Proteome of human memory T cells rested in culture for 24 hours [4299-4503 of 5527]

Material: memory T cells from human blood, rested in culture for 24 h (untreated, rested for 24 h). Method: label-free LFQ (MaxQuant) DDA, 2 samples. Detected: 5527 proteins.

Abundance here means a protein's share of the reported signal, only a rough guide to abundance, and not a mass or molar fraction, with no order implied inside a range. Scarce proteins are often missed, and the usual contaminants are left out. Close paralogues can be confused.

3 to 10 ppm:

| Gene | Name |
| --- | --- |
| ACP2 | Lysosomal acid phosphatase |
| AFTPH | Aftiphilin |
| ALMS1 | Centrosome-associated protein ALMS1 |
| ANKZF1 | tRNA endonuclease ANKZF1 |
| AP3M2 | AP-3 complex subunit mu-2 |
| ARK2N | Protein ARK2N |
| ASDURF | ASNSD1 upstream open reading frame protein |
| ATG2B | Autophagy-related protein 2 homolog B |
| ATPAF1 | ATP synthase mitochondrial F1 complex assembly factor 1 |
| BAZ1A | Bromodomain adjacent to zinc finger domain protein 1A |
| BCL7B | B-cell CLL/lymphoma 7 protein family member B |
| BICD2 | Protein bicaudal D homolog 2 |
| BRAF | Serine/threonine-protein kinase B-raf |
| BRAP | BRCA1-associated protein |
| BRD7 | Bromodomain-containing protein 7 |
| C15orf40 | UPF0235 protein C15orf40 |
| C1orf174 | UPF0688 protein C1orf174 |
| C5orf22 | UPF0489 protein C5orf22 |
| C8orf82 | UPF0598 protein C8orf82 |
| CACTIN | Splicing factor Cactin |
| CASK | Peripheral plasma membrane protein CASK |
| CCDC137 | Coiled-coil domain-containing protein 137 |
| CCDC59 | Thyroid transcription factor 1-associated protein 26 |
| CCNY | Cyclin-Y |
| CD38 | ADP-ribosyl cyclase/cyclic ADP-ribose hydrolase 1 |
| CD58 | Lymphocyte function-associated antigen 3 |
| CDK2 | Cyclin-dependent kinase 2 |
| CEP170 | Centrosomal protein of 170 kDa |
| CETN3 | Centrin-3 |
| CHD1L | Chromodomain-helicase-DNA-binding protein 1-like |
| CHMP6 | Charged multivesicular body protein 6 |
| CHURC1-FNTB | Protein farnesyltransferase subunit beta |
| CIB1 | Calcium and integrin-binding protein 1 |
| CLASRP | CLK4-associating serine/arginine rich protein |
| CLIC4 | Chloride intracellular channel protein 4 |
| CLN6 | Ceroid-lipofuscinosis neuronal protein 6 |
| COA3 | Cytochrome c oxidase assembly factor 3 homolog, mitochondrial |
| COG4 | Conserved oligomeric Golgi complex subunit 4 |
| COMTD1 | Catechol O-methyltransferase domain-containing protein 1 |
| CORO2A | Coronin-2A |
| CPTP | Ceramide-1-phosphate transfer protein |
| CRELD2 | Protein disulfide isomerase CRELD2 |
| DCTN6 | Dynactin subunit 6 |
| DDX52 | Probable ATP-dependent RNA helicase DDX52 |
| DENND4B | DENN domain-containing protein 4B |
| DLG3 | Disks large homolog 3 |
| DMXL1 | DmX-like protein 1 |
| DNAJC21 | DnaJ homolog subfamily C member 21 |
| DNASE2 | Deoxyribonuclease-2-alpha |
| EMC7 | Endoplasmic reticulum membrane protein complex subunit 7 |
| ERCC3 | General transcription and DNA repair factor IIH helicase/translocase subunit XPB |
| ERI1 | 3'-5' exoribonuclease 1 |
| FAM76B | Protein FAM76B |
| FASTKD5 | FAST kinase domain-containing protein 5, mitochondrial |
| FBXL3 | F-box/LRR-repeat protein 3 |
| FBXO30 | F-box only protein 30 |
| FIG4 | Polyphosphoinositide phosphatase |
| GFER | FAD-linked sulfhydryl oxidase ALR |
| GIGYF1 | GRB10-interacting GYF protein 1 |
| GLE1 | mRNA export factor GLE1 |
| GLMN | Glomulin |
| GON7 | EKC/KEOPS complex subunit GON7 |
| GOPC | Golgi-associated PDZ and coiled-coil motif-containing protein |
| GYPC | Glycophorin-C |
| HIGD1A | HIG1 domain family member 1A, mitochondrial |
| HINT3 | Adenosine 5'-monophosphoramidase HINT3 |
| HLA-DPB1 | HLA class II histocompatibility antigen, DP beta 1 chain |
| HMBS | Porphobilinogen deaminase |
| HUS1 | Checkpoint protein HUS1 |
| ING1 | Inhibitor of growth protein 1 |
| INO80 | Chromatin-remodeling ATPase INO80 |
| INPPL1 | Phosphatidylinositol 3,4,5-trisphosphate 5-phosphatase 2 |
| INTS12 | Integrator complex subunit 12 |
| IPO11 | Importin-11 |
| IREB2 | Iron-responsive element-binding protein 2 |
| ITPRIP | Inositol 1,4,5-trisphosphate receptor-interacting protein |
| JAGN1 | Protein jagunal homolog 1 |
| JMJD6 | Bifunctional arginine demethylase and lysyl-hydroxylase JMJD6 |
| KCTD12 | BTB/POZ domain-containing protein KCTD12 |
| KDM3A | Lysine-specific demethylase 3A |
| KIAA1191 | Putative monooxygenase p33MONOX |
| KXD1 | KxDL motif-containing protein 1 |
| LARP4B | La-related protein 4B |
| LENG1 | Leukocyte receptor cluster member 1 |
| LETMD1 | LETM1 domain-containing protein 1 |
| LIMD1 | LIM domain-containing protein 1 |
| LPCAT1 | Lysophosphatidylcholine acyltransferase 1 |
| LRIF1 | Ligand-dependent nuclear receptor-interacting factor 1 |
| MAN2A1 | Alpha-mannosidase 2 |
| MARF1 | Meiosis regulator and mRNA stability factor 1 |
| MAST3 | Microtubule-associated serine/threonine-protein kinase 3 |
| MCAT | Malonyl-CoA-acyl carrier protein transacylase, mitochondrial |
| MED11 | Mediator of RNA polymerase II transcription subunit 11 |
| MED16 | Mediator of RNA polymerase II transcription subunit 16 |
| MFF | Mitochondrial fission factor |
| MICALL1 | MICAL-like protein 1 |
| MKKS | Alternative protein MKKS |
| MOCS2 | Molybdopterin synthase sulfur carrier subunit |
| MPC2 | Mitochondrial pyruvate carrier 2 |
| MPDU1 | Mannose-P-dolichol utilization defect 1 protein |
| MRM3 | rRNA methyltransferase 3, mitochondrial |
| MRNIP | MRN complex-interacting protein |
| MRPL35 | Large ribosomal subunit protein bL35m |
| MRPL55 | Large ribosomal subunit protein mL55 |
| MRPS14 | Small ribosomal subunit protein uS14m |
| MRPS2 | Small ribosomal subunit protein uS2m |
| MRPS26 | Small ribosomal subunit protein mS26 |
| MTERF4 | Transcription termination factor 4, mitochondrial |
| MTMR14 | Phosphatidylinositol-3,5-bisphosphate 3-phosphatase MTMR14 |
| MTMR9 | Myotubularin-related protein 9 |
| MYEF2 | Myelin expression factor 2 |
| MZT2B/MZT2A | Mitotic-spindle organizing protein 2B |
| NDUFA1 | NADH dehydrogenase [ubiquinone] 1 alpha subcomplex subunit 1 |
| NDUFAF7 | Protein arginine methyltransferase NDUFAF7, mitochondrial |
| NOL8 | Nucleolar protein 8 |
| NPAT | Protein NPAT |
| NSDHL | Sterol-4-alpha-carboxylate 3-dehydrogenase, decarboxylating |
| NSMCE4A | Non-structural maintenance of chromosomes element 4 homolog A |
| NSUN4 | 5-cytosine rRNA methyltransferase NSUN4 |
| NUDT18 | 8-oxo-dGDP phosphatase NUDT18 |
| NUDT9 | ADP-ribose pyrophosphatase, mitochondrial |
| NVL | Nuclear valosin-containing protein-like |
| NXT1 | NTF2-related export protein 1 |
| NXT2 | NTF2-related export protein 2 |
| PAIP2 | Polyadenylate-binding protein-interacting protein 2 |
| PARS2 | Probable proline--tRNA ligase, mitochondrial |
| PATL1 | Protein PAT1 homolog 1 |
| PDE3B | cGMP-inhibited 3',5'-cyclic phosphodiesterase 3B |
| PDRG1 | p53 and DNA damage-regulated protein 1 |
| PGS1 | CDP-diacylglycerol--glycerol-3-phosphate 3-phosphatidyltransferase, mitochondrial |
| PHKA2 | Phosphorylase b kinase regulatory subunit alpha, liver isoform |
| PI4KA | Phosphatidylinositol 4-kinase alpha |
| PIAS1 | E3 SUMO-protein ligase PIAS1 |
| PIGT | GPI-anchor transamidase component PIGT |
| POLD2 | DNA polymerase delta subunit 2 |
| POLG | DNA polymerase subunit gamma-1 |
| POLR1E | DNA-directed RNA polymerase I subunit RPA49 |
| POLR3E | DNA-directed RNA polymerase III subunit RPC5 |
| PRMT2 | Protein arginine N-methyltransferase 2 |
| PRMT9 | Protein arginine N-methyltransferase 9 |
| PZP | Pregnancy zone protein |
| RABL2B/RABL2A | Rab-like protein 2B |
| RAF1 | RAF proto-oncogene serine/threonine-protein kinase |
| RAP2C | Ras-related protein Rap-2c |
| RCOR3 | REST corepressor 3 |
| REL | Proto-oncogene c-Rel |
| RFFL | E3 ubiquitin-protein ligase rififylin |
| RFX5 | DNA-binding protein RFX5 |
| RGS3 | Regulator of G-protein signaling 3 |
| RPAP1 | RNA polymerase II-associated protein 1 |
| RPP14 | Ribonuclease P protein subunit p14 |
| RUNX2 | Runt-related transcription factor 2 |
| RUSF1 | RUS family member 1 |
| SCML4 | Sex comb on midleg-like protein 4 |
| SDHD | Succinate dehydrogenase [ubiquinone] cytochrome b small subunit, mitochondrial |
| SELENOW | Selenoprotein W |
| SEPTIN8 | Septin-8 |
| SERF2 | Small EDRK-rich factor 2 |
| SERPINB2 | Plasminogen activator inhibitor 2 |
| SESN2 | Sestrin-2 |
| SETDB1 | Histone-lysine N-methyltransferase SETDB1 |
| SETX | Probable helicase senataxin |
| SIKE1 | Suppressor of IKBKE 1 |
| SMAD3 | Mothers against decapentaplegic homolog 3 |
| SMIM20 | Small integral membrane protein 20 |
| SNRK | SNF-related serine/threonine-protein kinase |
| SNX15 | Sorting nexin-15 |
| SNX20 | Sorting nexin-20 |
| SPG21 | Maspardin |
| SRA1 | Steroid receptor RNA activator 1 |
| STX12 | Syntaxin-12 |
| STX17 | Syntaxin-17 |
| TAB2 | TGF-beta-activated kinase 1 and MAP3K7-binding protein 2 |
| TAF8 | Transcription initiation factor TFIID subunit 8 |
| TBC1D24 | TBC1 domain family member 24 |
| TBC1D4 | TBC1 domain family member 4 |
| TCEA3 | Transcription elongation factor A protein 3 |
| TCIRG1 | V-type proton ATPase 116 kDa subunit a 3 |
| TCP11L2 | T-complex protein 11-like protein 2 |
| TDRKH | Tudor and KH domain-containing protein |
| THEM6 | Protein THEM6 |
| TIMM23/TIMM23B | Mitochondrial import inner membrane translocase subunit Tim23 |
| TMED1 | Transmembrane emp24 domain-containing protein 1 |
| TMEM245 | Transmembrane protein 245 |
| TMOD2 | Tropomodulin-2 |
| TRIAP1 | TP53-regulated inhibitor of apoptosis 1 |
| TSEN15 | tRNA-splicing endonuclease subunit Sen15 |
| TSR2 | Pre-rRNA-processing protein TSR2 homolog |
| TTC9 | Tetratricopeptide repeat protein 9A |
| TTC9C | Tetratricopeptide repeat protein 9C |
| UBE2B | Ubiquitin-conjugating enzyme E2 B |
| UBE2H | Ubiquitin-conjugating enzyme E2 H |
| UBE2Q1 | Ubiquitin-conjugating enzyme E2 Q1 |
| UBR2 | E3 ubiquitin-protein ligase UBR2 |
| USF2 | Upstream stimulatory factor 2 |
| UXS1 | UDP-glucuronic acid decarboxylase 1 |
| WASH3P/WASH2P/WASHC1 | Putative WAS protein family homolog 3 |
| WDR45 | WD repeat domain phosphoinositide-interacting protein 4 |
| ZBTB17 | Zinc finger and BTB domain-containing protein 17 |
| ZBTB4 | Zinc finger and BTB domain-containing protein 4 |
| ZFP36L1 | mRNA decay activator protein ZFP36L1 |
| ZMYM2 | Zinc finger MYM-type protein 2 |
| ZNF451 | E3 SUMO-protein ligase ZNF451 |
| ZNF740 | Zinc finger protein 740 |
| ZNRD2 | Protein ZNRD2 |